**C9h2orf69, Similar to human chromosome 2 open reading frame 69 in Rattus norvegicus [G3V7A7]**

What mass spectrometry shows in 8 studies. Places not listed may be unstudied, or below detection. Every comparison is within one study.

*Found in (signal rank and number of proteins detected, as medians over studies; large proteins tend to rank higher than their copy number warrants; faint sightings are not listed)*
testis [no. 1700 of 4400 (2 studies, 1500 to 1900)]
spinal cord [no. 2600 of 6700 (2 studies, 2400 to 2900)]
hippocampus [no. 4100 of 8000 (3 studies, 3000 to 5500)]
INS-1E cells [no. 6000 of 10000 (1 study)]

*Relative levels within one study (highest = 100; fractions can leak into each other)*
testis 100

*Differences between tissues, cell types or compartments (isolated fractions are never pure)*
cytoplasm vs total lysate, in Rattus norvegicus INS-1E cells: 1.8× higher (n=3)
testis vs kidney, in Rattus norvegicus: quantified only in testis (n=4)